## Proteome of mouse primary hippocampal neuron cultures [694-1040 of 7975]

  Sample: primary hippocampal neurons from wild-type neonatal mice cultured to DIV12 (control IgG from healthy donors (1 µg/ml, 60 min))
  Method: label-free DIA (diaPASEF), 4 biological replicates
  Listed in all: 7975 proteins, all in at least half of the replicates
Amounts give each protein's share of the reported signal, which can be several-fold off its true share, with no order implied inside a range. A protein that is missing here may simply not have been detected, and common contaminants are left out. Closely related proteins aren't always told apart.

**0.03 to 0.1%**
  Ak1
  Cat
  Erp29
  Gad2
  Gars1
  Lin7a
  Mapre3
  Ola1
  Pc
  Pdia6
  Rps27l
  Rps5
  Serbp1
  Sirpa
  Srsf1
  Srsf5
  Stoml2
  Strbp

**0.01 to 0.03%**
  Aacs
  Abr
  Acaca
  Acad9
  Acadl
  Acadm
  Acot13
  Acot9
  Actn1
  Actr1b
  Ahcyl1
  Aimp2
  Ak3
  Akr1b1
  Aldh1b1
  Alg2
  Alyref
  Anp32a
  Anxa6
  Ap3b2
  App
  Aprt
  Arhgap1
  Arhgef7
  Arl3
  Arl6ip5
  Arl8a
  Armc6
  Arpc5l
  Atat1
  Atp1b3
  Atp2b3
  Atp5mj
  Atp6v1f
  Atp8a1
  Atp9a
  Atxn10
  Bax
  Bphl
  Bsn
  Cab39
  Cacnb1
  Cacybp
  Cadm3
  Calu
  Cbr1
  Cd200
  Cdh2
  Celf2
  Cisd1
  Ckap4
  Ckap5
  Clip2
  Cltb
  Cnpy2
  Copb1
  Copg1
  Coro1c
  Ctnna2
  Cyp51a1
  Cyrib
  Cyth3
  Dbnl
  Dbt
  Dcakd
  Dcx
  Ddx6
  Dmxl2
  Dnaja1
  Dnpep
  Dstn
  Dync1li2
  Edil3
  Eif1ax
  Eif2s1
  Eif3e
  Eif3f
  Eif3i
  Eif3m
  Eif4a2
  Eif4b
  Eif4e
  Eif4g2
  Eif5
  Elavl2
  Elmo2
  Elp3
  Eno2
  Epb41l3
  Ewsr1
  Fam120c
  Farsb
  Fau
  Fdps
  Flna
  Flot1
  Flot2
  Ftl1
  G3bp1
  G3bp2
  Ganab
  Gatd3
  Gcn1
  Gdap1
  Glg1
  Glrx3
  Got1
  Gpd1l
  Gphn
  Gprin1
  Gria1
  Gria2
  Grk2
  Gsk3b
  Gstp1
  H1-0
  Hacd3
  Hapln1
  Hdlbp
  Hmox2
  Hnrnpf
  Hnrnpr
  Hnrnpul2
  Hras
  Hsd17b10
  Hsd17b4
  Hspa1b/Hspa1a
  Hsph1
  Hyou1
  Iars1
  Iars2
  Icam5
  Idi1
  Ilf3
  Ina
  Iqsec1
  Itsn1
  Kars1
  Kctd16
  Khdrbs1
  Kif21b
  Kras
  Lamtor1
  Lancl2
  Lap3
  Lars1
  Lasp1
  Letm1
  Lmnb1
  Lonp1
  Lrpap1
  Lypla2
  Macf1
  Maoa
  Map2k1
  Mapk15
  Mapre2
  Mcu
  Metap1
  Mff
  Mgst3
  Micos13
  Mpdu1
  Mrpl4
  Mrps34
  Msmo1
  Mtdh
  Mthfd1
  Mtpn
  Myo18a
  Nav1
  Nbea
  Ncam2
  Ndrg1
  Ndrg4
  Ndufa2
  Ndufb3
  Ndufb4
  Ndufb8
  Ndufs6
  Nefl
  Nefm
  Neo1
  Nlgn3
  Nrcam
  Nrp1
  Nt5dc3
  Ntrk2
  Nudt21
  Oga
  Osbpl8
  Ostc
  Pa2g4
  Pacsin1
  Paics
  Pak3
  Pcca
  Pck2
  Pcsk1n
  Pdhx
  Pdia4
  Pea15
  Pgap1
  Pgls
  Pgm2l1
  Pgrmc2
  Pip4k2b
  Pitpnb
  Plcb1
  Plpp3
  Por
  Ppfia2
  Ppm1e
  Ppp2ca
  Ppp2r5c
  Ppp3cb
  Prmt5
  Prpf19
  Prps2
  Prrt1
  Psma4
  Psma5
  Psma7
  Psmb3
  Psmb4
  Psmb5
  Psmb7
  Psmc2
  Psmc3
  Psmc6
  Psmd1
  Psmd13
  Psmd6
  Psmd7
  Pspc1
  Ptbp2
  Rab6b
  Rap1gds1
  Rbbp7
  Rbmx
  Rdh11
  Relch
  Rer1
  Rogdi
  Rpl30
  Rpl31
  Rpn2
  Rps15
  Rps21
  Rras2
  Rrbp1
  RTRAF
  Samm50
  Sar1a
  Sarm1
  Scamp1
  Scp2
  Sec11a
  Sec22b
  Sec23a
  Sec24c
  Septin2
  Septin4
  Septin6
  Septin9
  Sf3b1
  Sf3b2
  Sh3glb1
  Sh3glb2
  Slc1a4
  Slc27a4
  Slc2a1
  Slc44a1
  Slc6a17
  Slc8a1
  Sncb
  Snrpg
  Srr
  Srsf2
  Srsf7
  Ssb
  St13
  Strap
  Strn4
  Stx12
  Stx1a
  SWISS-PROT:O43790
  Syngap1
  Syt2
  Tagln3
  Tfrc
  Timm8a1
  Timm9
  Tln2
  Tm9sf3
  Tmod2
  Tmsb4x
  Tmx1
  Tnik
  Tollip
  Tomm22
  Tpm1
  Tppp
  Tpt1
  Trim2
  Trio
  Trip11
  Ttll12
  Ttyh3
  Txndc12
  Txndc5
  U2af2
  Ubap2l
  Ube2n
  Ube2v1
  Ubqln2
  Ufd1
  Upf1
  Usp14
  Usp5
  Vapb
  Vgf
  Vkorc1l1
  Vps26b
  Vti1b
  Wars1
  Wasf1
  Yars1
  Zc2hc1a